# Mus musculus Ces4a (Carboxylesterase 4A)

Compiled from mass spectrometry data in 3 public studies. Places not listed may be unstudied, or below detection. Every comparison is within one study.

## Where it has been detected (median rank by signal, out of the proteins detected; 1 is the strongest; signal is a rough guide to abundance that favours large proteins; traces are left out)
• embryonic fibroblasts  rank 5500 of 8800 (1 study)

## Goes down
• back skin of adult mice; imiquimod with vehicle gel vs vehicle gel only: 2.9-fold (n=6)

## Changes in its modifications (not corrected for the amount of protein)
• S186 phosphorylation (Q8R0W5): 3T3-L1 adipocytes differentiated in culture from fibroblasts; insulin stimulation vs no insulin, both untreated: 2.6-fold higher (n=4)